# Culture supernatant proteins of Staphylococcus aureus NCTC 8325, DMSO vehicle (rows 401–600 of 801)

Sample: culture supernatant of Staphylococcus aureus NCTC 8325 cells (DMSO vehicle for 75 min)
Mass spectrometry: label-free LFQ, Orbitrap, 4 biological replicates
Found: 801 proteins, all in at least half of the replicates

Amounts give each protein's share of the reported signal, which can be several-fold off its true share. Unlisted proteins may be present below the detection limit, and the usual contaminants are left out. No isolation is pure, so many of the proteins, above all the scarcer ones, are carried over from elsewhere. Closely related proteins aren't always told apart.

rank,gene name,protein name,abundance (ppm)
401,SAOUHSC_00675,Probable transcriptional regulatory protein SAOUHSC_00675,210
402,purB,Adenylosuccinate lyase,210
403,fabZ,3-hydroxyacyl-[acyl-carrier-protein] dehydratase FabZ,210
404,cvfB,Conserved virulence factor B,200
405,walR,Transcriptional regulatory protein WalR,200
406,SAOUHSC_00849,"Aminotransferase, class V superfamily, putative",200
407,SAOUHSC_02630,p-hydroxybenzoic acid efflux pump subunit AaeA-like beta-barrel domain-containing protein,200
408,SAOUHSC_00819,Cold shock protein CspA,200
409,SAOUHSC_02028,PhiETA ORF57-like protein,200
410,msrA2,Peptide methionine sulfoxide reductase MsrA 2,200
411,SAOUHSC_02073,Conserved hypothetical phage protein,200
412,SAOUHSC_01105,"Iron-sulphur subunit of succinate dehydrogenase, putative",200
413,SAOUHSC_01801,Isocitrate dehydrogenase,190
414,ychF,Ribosome-binding ATPase YchF,190
415,SAOUHSC_01434,Dihydrofolate reductase,190
416,lukDv,Leucotoxin LukDv,190
417,SAOUHSC_00196,enoyl-CoA hydratase,190
418,tarI,Ribitol-5-phosphate cytidylyltransferase 1,190
419,SAOUHSC_01145,Penicillin-binding protein 1,190
420,msrR,Regulatory protein MsrR,190
421,ftsY,Signal recognition particle receptor FtsY,190
422,SAOUHSC_00890,Kinase,190
423,mnmA,tRNA-specific 2-thiouridylase MnmA,180
424,rplJ,Large ribosomal subunit protein uL10,180
425,rpsQ,Small ribosomal subunit protein uS17,180
426,rsbW,Serine-protein kinase RsbW,180
427,SAOUHSC_02448,Alpha/beta hydrolase,180
428,plsX,Phosphate acyltransferase,180
429,SAOUHSC_01612,"2-oxoisovalerate dehydrogenase, E1 component, beta subunit, putative",180
430,luxS,S-ribosylhomocysteine lyase,180
431,purH,Bifunctional purine biosynthesis protein PurH,170
432,SAOUHSC_01846,"Acetyl-CoA synthetase, putative",170
433,SAOUHSC_01362,"4-oxalocrotonate tautomerase, putative",170
434,rsbV,Anti-sigma-B factor antagonist,170
435,rpmD,Large ribosomal subunit protein uL30,170
436,infC,Translation initiation factor IF-3,170
437,scn,Staphylococcal complement inhibitor,170
438,SAOUHSC_02158,Aminotransferase class I/classII large domain-containing protein,170
439,scdA,Iron-sulfur cluster repair protein ScdA,170
440,murB,UDP-N-acetylenolpyruvoylglucosamine reductase,170
441,pyrC,Dihydroorotase,170
442,flr,FPRL1 inhibitory protein,160
443,SAOUHSC_00362,NDxxF motif lipoprotein,160
444,queF,NADPH-dependent 7-cyano-7-deazaguanine reductase,160
445,SAOUHSC_00710,N-acetylglucosamine-6-phosphate deacetylase,160
446,SAOUHSC_00052,Uncharacterized lipoprotein SAOUHSC_00052,160
447,SAOUHSC_01597,Pyrroline-5-carboxylate reductase,160
448,SAOUHSC_00613,"Iron compound ABC transporter, substrate-binding protein, putative",160
449,dnaJ,Chaperone protein DnaJ,150
450,SAOUHSC_02684,Assimilatory nitrite reductase,150
451,cpfC,Coproporphyrin III ferrochelatase,150
452,SAOUHSC_01110,Fibrinogen-binding protein-related,150
453,SAOUHSC_02778,Uncharacterized oxidoreductase SAOUHSC_02778,150
454,SAOUHSC_02417,Iron-sulfur cluster carrier protein,150
455,splB,Serine protease SplB,150
456,dnaA,Chromosomal replication initiator protein DnaA,150
457,secA1,Protein translocase subunit SecA 1,150
458,SAOUHSC_01857,FtsK domain-containing protein,150
459,SAOUHSC_00903,"Signal peptidase IB, putative",150
460,betA,Oxygen-dependent choline dehydrogenase,150
461,SAOUHSC_00311,PTS EIIB type-2 domain-containing protein,140
462,SAOUHSC_02080,"Bacteriophage L54a, antirepressor, putative",140
463,SAOUHSC_02829,Putative NAD(P)H nitroreductase SAOUHSC_02829,140
464,SAOUHSC_02297,S1 RNA binding domain protein,140
465,SAOUHSC_00106,DNA-binding protein,140
466,ddl,D-alanine--D-alanine ligase,140
467,cshB,DEAD-box ATP-dependent RNA helicase CshB,140
468,SAOUHSC_02036,"Phage structural protein, putative",140
469,SAOUHSC_02466,Truncated MHC class II analog protein,140
470,gyrB,DNA gyrase subunit B,130
471,SAOUHSC_00382,NAD(P)-binding domain-containing protein,130
472,purQ,Phosphoribosylformylglycinamidine synthase subunit PurQ,130
473,SAOUHSC_01575,Helix-turn-helix domain protein,130
474,SAOUHSC_01979,HTH cro/C1-type domain-containing protein,120
475,rnr,Ribonuclease R,120
476,SAOUHSC_02859,3-hydroxy-3-methylglutaryl coenzyme A reductase,120
477,SAOUHSC_01192,Uncharacterized protein,120
478,prs,Ribose-phosphate pyrophosphokinase,120
479,SAOUHSC_02363,Putative aldehyde dehydrogenase,120
480,folE2,GTP cyclohydrolase FolE2,120
481,gpsA,Glycerol-3-phosphate dehydrogenase [NAD(P)+],120
482,SAOUHSC_02445,Zinc-type alcohol dehydrogenase-like protein,120
483,groES,Co-chaperonin GroES,120
484,SAOUHSC_01797,DNA polymerase,120
485,SAOUHSC_00550,Bacillithiol biosynthesis deacetylase BshB2,120
486,SAOUHSC_02150,Thioredoxin family protein,120
487,ffh,Signal recognition particle protein,120
488,SAOUHSC_01186,protein-serine/threonine phosphatase,120
489,SAOUHSC_02383,EVE domain-containing protein,110
490,SAOUHSC_00228,Glycosyltransferase family 2 protein,110
491,SAOUHSC_01460,THUMP domain-containing protein,110
492,SAOUHSC_01433,DegV family protein,110
493,gtaB,UTP--glucose-1-phosphate uridylyltransferase,110
494,murD,UDP-N-acetylmuramoylalanine--D-glutamate ligase,110
495,menD,2-succinyl-5-enolpyruvyl-6-hydroxy-3-cyclohexene-1-carboxylate synthase,110
496,purM,Phosphoribosylformylglycinamidine cyclo-ligase,110
497,SAOUHSC_00743,"Ribonucleotide-disphosphate reductase beta chain, putative",110
498,floA,Flotillin-like protein FloA,110
499,SAOUHSC_00036,Rhodanese domain-containing protein,110
500,fabI,Enoyl-[acyl-carrier-protein] reductase [NADPH] FabI,110
501,mtlD,Mannitol-1-phosphate 5-dehydrogenase,110
502,rpoY,DNA-directed RNA polymerase subunit epsilon,110
503,SAOUHSC_02568,YokE-like PH domain-containing protein,110
504,SAOUHSC_00874,Disulfide oxidoreductase,110
505,SAOUHSC_01593,NUDIX domain protein,100
506,SAOUHSC_01071,"Glycerophosphoryl diester phosphodiesterase, putative",100
507,rplK,Large ribosomal subunit protein uL11,100
508,SAOUHSC_00808,DUF5067 domain-containing protein,100
509,SAOUHSC_01982,"Ribosomal large subunit pseudouridine synthase, RluD subfamily, putative",100
510,SAOUHSC_02057,DUTP pyrophosphatase,100
511,SAOUHSC_02106,Lipid II isoglutaminyl synthase (glutamine-hydrolyzing) subunit GatD,100
512,SAOUHSC_00877,Core domain-containing protein,100
513,SAOUHSC_02013,Uncharacterized protein SAOUHSC_02013,100
514,tgt,Queuine tRNA-ribosyltransferase,100
515,SAOUHSC_01814,UspA domain-containing protein,100
516,SAOUHSC_00236,"6-phospho-beta-glucosidase, putative",100
517,SAOUHSC_02406,YbbR-like domain-containing protein,100
518,hutG,Formimidoylglutamase,100
519,SAOUHSC_00875,Type II NADH:quinone oxidoreductase,100
520,SAOUHSC_01973,HD domain-containing protein,99
521,SAOUHSC_01383,Oligopeptidase F,97
522,ruvA,Holliday junction branch migration complex subunit RuvA,97
523,SAOUHSC_02742,"Amino acid transporter, putative",93
524,SAOUHSC_02614,"Aldose 1-epimerase, putative",93
525,pflA,Pyruvate formate-lyase-activating enzyme,92
526,SAOUHSC_01974,YhaN AAA domain-containing protein,92
527,SAOUHSC_00656,phosphoenolpyruvate--glycerone phosphotransferase,92
528,SAOUHSC_02912,PhnB-like domain-containing protein,91
529,SAOUHSC_00655,DhaK domain-containing protein,91
530,hslU,ATP-dependent protease ATPase subunit HslU,91
531,SAOUHSC_00113,Aldehyde-alcohol dehydrogenase,90
532,sigA,RNA polymerase sigma factor SigA,90
533,accA,Acetyl-coenzyme A carboxylase carboxyl transferase subunit alpha,89
534,SAOUHSC_02574,"6-phosphogluconate dehydrogenase, decarboxylating",89
535,SAOUHSC_02185,Phi PVL orf 13-like protein,88
536,tarI',Ribitol-5-phosphate cytidylyltransferase 2,88
537,SAOUHSC_01268,Thiamine-binding protein domain-containing protein,88
538,purL,Phosphoribosylformylglycinamidine synthase subunit PurL,86
539,alr1,Alanine racemase 1,86
540,SAOUHSC_01267,2-oxoacid:ferredoxin oxidoreductase subunit beta,85
541,SAOUHSC_00779,UvrABC system protein B,85
542,acpP,Acyl carrier protein,85
543,metK,S-adenosylmethionine synthase,83
544,SAOUHSC_00850,NIF system FeS cluster assembly NifU N-terminal domain-containing protein,82
545,uvrA,UvrABC system protein A,82
546,SAOUHSC_02579,FAD-binding domain-containing protein,82
547,codY,Global transcriptional regulator CodY,81
548,SAOUHSC_02604,SDR family oxidoreductase,79
549,SAOUHSC_02044,Conserved hypothetical phage protein,79
550,SAOUHSC_01987,Glucosamine-6-phosphate isomerase,78
551,hprK,HPr kinase/phosphorylase,77
552,lysA,Diaminopimelate decarboxylase,77
553,SAOUHSC_01895,Putative uncharacterized protein,76
554,SAOUHSC_01604,VOC domain-containing protein,76
555,cobB,NAD-dependent protein deacetylase,76
556,SAOUHSC_03022,UPF0312 protein SAOUHSC_03022,75
557,murE,UDP-N-acetylmuramoyl-L-alanyl-D-glutamate--L-lysine ligase,75
558,SAOUHSC_01497,"L-asparaginase, putative",75
559,SAOUHSC_00553,3-hexulose-6-phosphate synthase,74
560,parE,DNA topoisomerase 4 subunit B,74
561,rpsT,Small ribosomal subunit protein bS20,74
562,gpmA,"2,3-bisphosphoglycerate-dependent phosphoglycerate mutase",74
563,dltD,Protein DltD,71
564,SAOUHSC_01746,Protein-export membrane protein SecDF,71
565,azo1,FMN-dependent NADPH-azoreductase,71
566,SAOUHSC_01054,UPF0637 protein SAOUHSC_01054,70
567,mutL,DNA mismatch repair protein MutL,70
568,ung,Uracil-DNA glycosylase,68
569,SAOUHSC_00452,Protein from nitrogen regulatory protein P-II (GLNB) family,66
570,murF,UDP-N-acetylmuramoyl-tripeptide--D-alanyl-D-alanine ligase,65
571,SAOUHSC_00391,Superantigen-like protein SSL6,64
572,SAOUHSC_00039,tRNA-dihydrouridine synthase,64
573,SAOUHSC_01265,TIGR00282 family metallophosphoesterase,64
574,SAOUHSC_02789,Uncharacterized lipoprotein SAOUHSC_02789,64
575,divIB,Cell division protein DivIB,64
576,SAOUHSC_01933,"Type I restriction-modification system, M subunit",62
577,rnz,Ribonuclease Z,62
578,mgt,Monofunctional glycosyltransferase,62
579,SAOUHSC_00577,"Mevalonate kinase, putative",61
580,SAOUHSC_01874,Rhodanese domain-containing protein,61
581,SAOUHSC_01611,"2-oxoisovalerate dehydrogenase, E2 component, dihydrolipoamide acetyltransferase, putative",61
582,SAOUHSC_02648,L-lactate permease,60
583,SAOUHSC_00055,Uncharacterized lipoprotein SAOUHSC_00055,60
584,SAOUHSC_01825,Aminotransferase class V domain-containing protein,60
585,sepF,Cell division protein SepF,60
586,SAOUHSC_01427,Probable CtpA-like serine protease,59
587,SAOUHSC_01679,Threonylcarbamoyladenosine tRNA methylthiotransferase MtaB,59
588,lipM,Octanoyltransferase LipM,58
589,SAOUHSC_01138,Uncharacterized N-acetyltransferase SAOUHSC_01138,57
590,SAOUHSC_02683,Assimilatory nitrite reductase,57
591,SAOUHSC_01249,Riboflavin biosynthesis protein RibF,57
592,guaC,GMP reductase,56
593,SAOUHSC_00442,"DNA polymerase III, gamma and tau subunits, putative",56
594,SAOUHSC_00838,DUF1963 domain-containing protein,55
595,splF,Serine protease SplF,55
596,SAOUHSC_02680,"Nitrate reductase, beta subunit",54
597,xpt,Xanthine phosphoribosyltransferase,54
598,SAOUHSC_01282,Glutathione peroxidase,54
599,femA,Aminoacyltransferase FemA,53
600,SAOUHSC_02724,Uncharacterized protein,53